# tRNA-splicing endonuclease subunit Sen15 (TSEN15) in Homo sapiens

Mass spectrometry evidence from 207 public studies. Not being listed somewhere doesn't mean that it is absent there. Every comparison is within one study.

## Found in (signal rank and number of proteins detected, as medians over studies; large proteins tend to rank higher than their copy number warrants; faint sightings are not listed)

skeletal muscle fibers  #1100 of 3200 (1 study)
SK-N-BE(2)-C cells  #1600 of 4700 (1 study)
NCI-H292 cells  #2100 of 6000 (1 study)
blastocyst  #2200 of 5800 (1 study)
A2780 cells  #2500 of 7600 (2 studies, 2400 to 2600)
OPM-2 cells  #2800 of 8100 (1 study)
SK-MEL-2 cells  #2600 of 6600 (1 study)
MDA-MB-231 cells  #3100 of 9300 (3 studies, 2400 to 5400)
K562 cells  #2600 of 5900 (13 studies, middle half 1700 to 3400)
differentiated neural progenitor cells  #2600 of 5900 (1 study)
LP-1 cells  #3100 of 8100 (1 study)
lymphoma cell lines  #3300 of 9100 (1 study)
LS174T cells  #2400 of 4700 (2 studies, 2300 to 2400)
mobilized peripheral blood CD34+ cells  #3200 of 8300 (1 study)
PSN1 cells  #3300 of 8900 (1 study)
T47D cells  #2700 of 5900 (1 study)
HMC3 cells  #3300 of 8200 (1 study)
induced pluripotent stem cells  #3200 of 7900 (4 studies, 2600 to 5600)
OCI-AML3 cells  #2400 of 4300 (1 study)
iPSC-derived dopaminergic neurons  #3500 of 8800 (1 study)
MelJuSo cells  #3000 of 6700 (1 study)
SW480 cells  #3200 of 7500 (4 studies, 1600 to 4800)
HEK293A cells  #2500 of 4400 (1 study)
MM.1S cells  #3000 of 6100 (4 studies, 2000 to 4600)
melanoma cells  #3300 of 7400 (1 study)
Merkel cell carcinoma xenograft tumor (Homo sapiens with Mus musculus)  #4000 of 11000 (1 study)
U2OS cells  #3000 of 5900 (10 studies, middle half 2400 to 3300)
cerebral organoids  #3300 of 7200 (2 studies, 2800 to 3800)
HMy2.C1R cells  #3400 of 7700 (1 study)
prostate cancer cells  #4000 of 9600 (1 study)
MOLT-4 cells  #3200 of 6100 (1 study)
DLD-1 cells  #3900 of 8900 (3 studies, 3300 to 4500)
A375 cells  #3200 of 6000 (7 studies, 2000 to 4100)
LPS141 cells  #3400 of 6600 (1 study)
HEK293T cells  #3400 of 6700 (14 studies, middle half 3000 to 3900)
neural progenitor cells  #3600 of 7500 (2 studies, 3200 to 4000)
NIH:OVCAR-3 cells  #3000 of 4900 (1 study)
1321N1 cells  #4400 of 11000 (1 study)
HAP1 cells  #3800 of 8100 (4 studies, 2800 to 5000)
iPSC-derived neurons  #3900 of 8200 (2 studies, 2900 to 4800)
Huh7 xenograft tumor (Homo sapiens with Mus musculus)  #2900 of 4400 (1 study)
HBEC3-KT cells  #3000 of 4600 (1 study)
MIA PaCa-2 cells  #3400 of 6100 (3 studies, 2700 to 4100)
SW1463 cells  #4100 of 8600 (1 study)
2-cell embryo  #3400 of 6100 (1 study)
A549 cells (Homo sapiens with Influenza A virus)  #3800 of 7300 (2 studies, 3400 to 4100)
RKO cells  #3400 of 5900 (1 study)
MCF-7 cells  #3800 of 7300 (6 studies, 2700 to 5500)
A375R cells  #3400 of 5600 (1 study)
NCI-H2030 cells  #3600 of 6200 (1 study)
colon cancer cells  #3500 of 6100 (1 study)
HCT116 cells  #4000 of 7900 (6 studies, 2800 to 6300)
BLM cells  #4000 of 7700 (1 study)
LM3 cells  #3300 of 5300 (1 study)
MEL202 R625G-DEG cells  #4100 of 7900 (1 study)
jejunal enteroids  #3800 of 6700 (1 study)
A549-ACE2 cells (Homo sapiens with Severe acute respiratory syndrome-related coronavirus)  #3500 of 5700 (1 study)
A549-ACE2 cells  #3500 of 5700 (1 study)
pancreatic cancer cells  #3900 of 7000 (2 studies, 3600 to 4300)
22Rv1 cells  #3500 of 5500 (2 studies)
AMO-1 cells  #3400 of 5300 (1 study)
BT-474 cells  #4300 of 8000 (2 studies, 3800 to 4800)
A549 cells (Homo sapiens with Influenza B virus)  #3500 of 5300 (1 study)
iPSC-derived macrophages  #4600 of 9100 (1 study)
A549-ACE2 cells (Homo sapiens with Severe acute respiratory syndrome coronavirus 2)  #3700 of 5700 (1 study)
HEK293 cells  #4200 of 7200 (16 studies, middle half 3700 to 4900)
HaCaT cells  #4700 of 9000 (2 studies, 4000 to 5300)
Jurkat cells  #4200 of 7100 (8 studies, middle half 3800 to 4800)
A549 cells  #4400 of 8000 (10 studies, middle half 3200 to 4900)
LNCaP cells  #4300 of 7600 (2 studies, 4200 to 4500)
embryonic stem cells  #4500 of 8100 (2 studies, 2800 to 6300)
leukemic stem/progenitor cells  #4500 of 7800 (1 study)
T cells  #3700 of 5400 (1 study)
SK-MEL-147 cells  #4600 of 8000 (1 study)
aortic endothelial cells  #4700 of 8600 (1 study)
Huh7 cells  #5100 of 9800 (3 studies, 4600 to 5300)
MEG-01 cells  #4400 of 7300 (2 studies, 3900 to 4900)
AC16 cells  #4200 of 6500 (2 studies, 3800 to 4600)
HT-29 cells  #5000 of 9100 (3 studies, 4900 to 6100)
SaOS-2 cells  #4400 of 7000 (1 study)
HUVEC-CS cells  #4000 of 5900 (1 study)
endothelial colony forming cells  #4800 of 8300 (1 study)
HepG2 cells  #4900 of 8200 (5 studies, 3400 to 5900)
OECM-1 cells  #4400 of 6700 (1 study)
PANC-1 cells  #5000 of 8500 (2 studies, 4900 to 5200)
MDA-MB-468 cells  #5700 of 11000 (1 study)
BJ-5ta cells  #4400 of 6400 (1 study)
HUVEC  #5200 of 8900 (2 studies, 5100 to 5400)
PC-3 cells  #5300 of 9000 (1 study)
HEK293 Flp-In cells  #5200 of 8400 (1 study)
iPSC-derived neuronal cells  #4900 of 7600 (1 study)
A431 cells  #5000 of 7900 (1 study)
RC-K8 cells  #5000 of 7800 (1 study)
SK-MEL-28 cells  #5900 of 11000 (1 study)
SH-SY5Y cells  #5200 of 8200 (4 studies, 2500 to 5900)
EBC-1 cells  #4800 of 7100 (1 study)
AsPC-1 cells  #4700 of 6700 (1 study)
JJN-3 cells  #5400 of 8400 (1 study)
MCF10A cells  #5300 of 8400 (2 studies, 5100 to 5500)
LS1034 cells  #5200 of 7900 (1 study)
liver endothelial cells  #5400 of 8400 (1 study)
WM239A cells  #4900 of 7100 (1 study)
SK-N-BE(2) cells  #5100 of 7600 (1 study)
LS180 cells  #6100 of 11000 (1 study)
lung endothelial cells  #5500 of 8500 (1 study)
OCI-Ly1 cells  #5300 of 7900 (1 study)
cardiac endothelial cells  #5500 of 8400 (1 study)
NCI-H1975 cells  #5400 of 7900 (1 study)
SW620 cells  #5400 of 7900 (1 study)
HT-1080 cells  #5600 of 8200 (1 study)
brain endothelial cells  #5800 of 8500 (1 study)
kidney endothelial cells  #5800 of 8500 (1 study)
foreskin fibroblasts  #6100 of 9000 (1 study)
iPSC-derived cardiomyocytes  #6800 of 11000 (1 study)
colorectal tumor  #6800 of 10000 (1 study)

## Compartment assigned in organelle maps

cytosol (UniProt gives nucleus and nucleolus)  U2OS cells, NCI-H2009 cells, CFBE41o- cells, A549 cells

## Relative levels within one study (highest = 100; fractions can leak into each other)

A375 cells 100, SH-4 cells 85, RPMI-7951 cells 72, SK-MEL-3 cells 63, down to SK-MEL-1 cells 43
CAL-33 cells 100, SK-N-AS cells 98, HEK293T cells 75, Jurkat cells 49
HLF cells 100, HLE cells 91, HuH-6 cells 67, Hep3B cells 57, down to Huh7 cells 15
K562 cells 100, LPS141 cells 42, BLM cells 40, SK-MEL-147 cells 29, down to MCF7 cells 7
HLF cells 100, HLE cells 92, Huh-6 cells 67, PH5CM-LTb1 cells 63, down to Huh7 cells 15
fractions of neural stem cells: cytosol 100, whole 77, nucleus 50

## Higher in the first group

osteogenic induction for 14 days vs growth medium (day 0), mock control cells [human ASC/TERT1 adipose-derived mesenchymal stem cells carrying an empty vector]: 1.7-fold (n=3)
alpha variant SARS-CoV-2 (7 days) vs not infected [human Calu-3 lung adenocarcinoma cells]: 1.3-fold (n=3)
E326K GCase overexpression vs empty vector [human Flp-In T-REx HEK293 cells inducibly expressing V5-FLAG-tagged GCase or empty vector]: 1.4-fold (n=2)
C6L-deleted vs wild-type vaccinia virus infection (12 h) [human HFFF-TERT fibroblasts]: 1.4-fold (n=3)
day 1 vs day 0 of neuronal differentiation [H9 human embryonic stem cells differentiating into induced neurons by NGN2 induction]: 1.4-fold (n=2)
day 2 vs day 0 of neuronal differentiation [H9 human embryonic stem cells differentiating into induced neurons by NGN2 induction]: 1.4-fold (n=2)
day 4 vs day 0 of neuronal differentiation [H9 human embryonic stem cells differentiating into induced neurons by NGN2 induction]: 1.4-fold (n=2)
day 6 vs day 0 of neuronal differentiation [H9 human embryonic stem cells differentiating into induced neurons by NGN2 induction]: 1.4-fold (n=2); this study has 3 more such comparisons
iPSC 201B7 vs parental dermal fibroblasts [human induced pluripotent stem cells 201B7 vs human dermal fibroblasts HDF1388 in culture]: 1.9-fold (n=3)
passage 0 vs day 17 of differentiation [human induced pluripotent stem cells differentiated into keratinocytes in culture]: 1.9-fold (n=5)
chronic BRAF-inhibitor resistant vs parental, both DMSO-treated [human K029A melanoma cells]: 2-fold (n=3)
pitavastatin plus GGPP vs pitavastatin alone, in BRAF-inhibitor resistant cells [human K029A melanoma cells]: 1.4-fold (n=3)
imatinib-resistant ImR vs parental K562, both drug-free [human K562 chronic myeloid leukemia cells and their imatinib-resistant derivative ImR]: 2.3-fold (n=4)
IGF1 supplementation vs none, day 3 of differentiation [primary human myotubes differentiated in culture from skeletal muscle myoblasts in serum-free medium]: 1.7-fold (n=4)
5 uM brequinar (7 days) vs DMSO [human PaTu-8902 pancreatic cancer cells]: 1.3-fold (n=3)
10 µM TCBPA vs DMSO (8 days) [in vitro differentiated human SGBS adipocytes]: 1.5-fold (n=4)
temozolomide for 6 days vs untreated [human U251 glioblastoma cells under continuous temozolomide treatment]: 1.5-fold (n=5)

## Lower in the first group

6 Gy irradiation (48 h) vs untreated, in PBRM1 knockout cells [human 1BR3-hTERT immortalized fibroblasts]: 1.8-fold (n=2)
ITM2B knockdown vs control [migrasomes purified from human 786-O renal carcinoma cells]: 1.7-fold (n=3)
cortical organoids (IDMA medium) vs undifferentiated iPSCs [10-week cortical organoids differentiated from human induced pluripotent stem cells vs human induced pluripotent stem cells (UCLiOO017-A-1 line)]: quantified only in iPSC (n=3)
Torin plus ATR inhibitor vs Torin alone [cultured human cells (FamC set)]: 1.5-fold (n=4)
YRDC knockdown vs control knockdown, both in high threonine medium [human GSC456 glioblastoma stem cells]: 1.4-fold (n=4)
IFNγ vs untreated [human HAP1 wild-type cells]: 2.2-fold (n=3)
COX6B1 knockout vs wild type [human HEK293 cells]: 1.7-fold (n=3)
chronic heat stress 39 °C for 4 days vs 37 °C, wild type [human HEK293T cells]: 1.7-fold (n=3)
NDUFB10 knockout vs wild type [human HEK293T cells]: 1.5-fold (n=3)
miR-34a vs negative control siRNA [human HEK293T cells]: 1.4-fold (n=5)
abasic-modified miR-34a vs negative control siRNA [human HEK293T cells]: 1.4-fold (n=5)
14 days on 2D polystyrene vs day 0 [CD34-positive hematopoietic stem cells from mobilized peripheral blood of healthy donors, expanded in vitro]: 1.9-fold (n=4)
14 days on 3D PDMS scaffolds vs day 0 [CD34-positive hematopoietic stem cells from mobilized peripheral blood of healthy donors, expanded in vitro]: 2-fold (n=4)
MG132 (from 2 h after infection) vs no MG132, in vaccinia virus infection at 12 h [human HFFF-TERT fibroblasts]: 2.6-fold (n=3)
venetoclax-azacitidine resistant subline vs parental [human HL-60 acute myeloid leukemia cells]: 2.3-fold (n=4)
Torin2 (24 h) vs DMSO [human HMC3 microglial cells]: 2.5-fold (n=3)
day 7 of neuronal differentiation vs undifferentiated iPSCs [human KOLF2.1J iPSCs differentiated into neurons in culture]: 2.1-fold (n=5)
day 10 of neuronal differentiation vs undifferentiated iPSCs [human KOLF2.1J iPSCs differentiated into neurons in culture]: 2-fold (n=5)
day 14 of neuronal differentiation vs undifferentiated iPSCs [human KOLF2.1J iPSCs differentiated into neurons in culture]: 2.1-fold (n=5)
day 21 of neuronal differentiation vs undifferentiated iPSCs [human KOLF2.1J iPSCs differentiated into neurons in culture]: 2.2-fold (n=5)
day 28 of neuronal differentiation vs undifferentiated iPSCs [human KOLF2.1J iPSCs differentiated into neurons in culture]: 2.9-fold (n=5)
day 4 of differentiation vs day 0 iPSCs [human Ff-I01 iPSCs differentiated into hepatocyte-like cells in 2D culture]: 1.9-fold (n=2)
day 7 of differentiation vs day 0 iPSCs [human Ff-I01 iPSCs differentiated into hepatocyte-like cells in 2D culture]: 3.4-fold (n=3)
day 9 of differentiation vs day 0 iPSCs [human Ff-I01 iPSCs differentiated into hepatocyte-like cells in 2D culture]: 2.8-fold (n=3)
day 11 of differentiation vs day 0 iPSCs [human Ff-I01 iPSCs differentiated into hepatocyte-like cells in 2D culture]: 3.1-fold (n=3); this study has 3 more such comparisons
erdafitinib-resistant vs parental [human JMSU1 bladder cancer cells]: 1.9-fold (n=3)
CDS2 knockout vs control sgRNA [human K562 leukemia cells]: 1.8-fold (n=4)
10 nM R1881 vs ethanol vehicle [human LNCaP cells grown in charcoal-stripped serum medium]: 1.8-fold (n=3)
day 15 of differentiation vs day 0, wild type [human LUHMES cells differentiated towards neurons in culture]: 1.9-fold (n=3)
palbociclib (7 days) vs DMSO, in serum-containing medium [human MDA-MB-231 breast cancer cells]: 1.4-fold (n=2)
palbociclib (7 days) vs DMSO, serum-free medium for the last 24 h [human MDA-MB-231 breast cancer cells]: 1.3-fold (n=3)
day 8 vs day 0 of neuronal induction, 2D culture [human ReNcell neural stem cells differentiated into neurons]: 1.6-fold (n=2)
day 18 vs day 0 of neuronal induction, 2D culture [human ReNcell neural stem cells differentiated into neurons]: 2.4-fold (n=2)
FT671 vs DMSO, undifferentiated [human SH-SY5Y neuroblastoma cells]: 2.6-fold (n=3)
retinoic acid in 10% FBS for 6 days vs undifferentiated [human SH-SY5Y neuroblastoma cells]: 2.1-fold (n=3)
retinoic acid then retinoic acid plus TPA in 10% FBS for 6 days vs undifferentiated [human SH-SY5Y neuroblastoma cells]: 2.1-fold (n=3)
retinoic acid in 3% FBS for 6 days vs undifferentiated [human SH-SY5Y neuroblastoma cells]: 2.1-fold (n=3)
retinoic acid then retinoic acid plus TPA in 3% FBS for 6 days vs undifferentiated [human SH-SY5Y neuroblastoma cells]: 1.8-fold (n=3)
3D culture vs 2D culture [human SK-HEP-1 hepatocellular carcinoma cells]: 1.8-fold (n=4)

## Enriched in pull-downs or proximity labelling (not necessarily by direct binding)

Af1521 beads vs empty beads, with wild-type PARP14 expressed [Af1521 macrodomain pull-downs from human HEK293T cells expressing YFP-PARP14 vs empty control-bead pull-downs from human HEK293T cells expressing YFP-PARP14]: 2.3-fold (n=5, technical repeats)
Af1521 beads vs empty beads, with macrodomain 1 mutant PARP14 expressed [Af1521 macrodomain pull-downs from human HEK293T cells expressing YFP-PARP14 vs empty control-bead pull-downs from human HEK293T cells expressing YFP-PARP14]: 2.1-fold (n=5, technical repeats)

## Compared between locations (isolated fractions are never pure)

HLE cells vs PH5CH hepatocytes [Homo sapiens]: 2.8-fold higher (n=3)
nucleus vs whole cell input [human neural stem cells]: 1.6-fold lower (n=4)
nucleus vs cytosol [human neural stem cells]: 2-fold lower (n=4)